# Bacteroides thetaiotaomicron HEAT repeat domain-containing protein (BT_1935)

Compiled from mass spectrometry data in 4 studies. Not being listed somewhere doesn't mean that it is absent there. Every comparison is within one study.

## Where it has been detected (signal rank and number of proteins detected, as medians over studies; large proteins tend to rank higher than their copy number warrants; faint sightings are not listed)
  cultured cells (Bacteroides thetaiotaomicron with Agathobacter rectalis): rank 690 of 2000 (1 study)

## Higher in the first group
  egg-white protein vs yeast protein as sole carbon source, in Bacteroides thetaiotaomicron VPI-5482 cultures in minimal medium: 2× (n=4)
  rokA (glucokinase) deletion vs wild type, in whole cells of Bacteroides thetaiotaomicron VPI-5482: 6.8× (n=5)
  rokA deletion in ppGpp0 background vs ppGpp0 alone, in whole cells of Bacteroides thetaiotaomicron VPI-5482: 7.5× (n=6)

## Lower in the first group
  bamH deletion vs wild type, in total membrane fraction of Bacteroides thetaiotaomicron VPI-5482 cultured anaerobically in rich medium: 4.5× (n=3)
  co-culture with Agathobacter rectalis vs mono-culture, in Bacteroides thetaiotaomicron grown anaerobically in mGAM medium: 1.9× (n=4)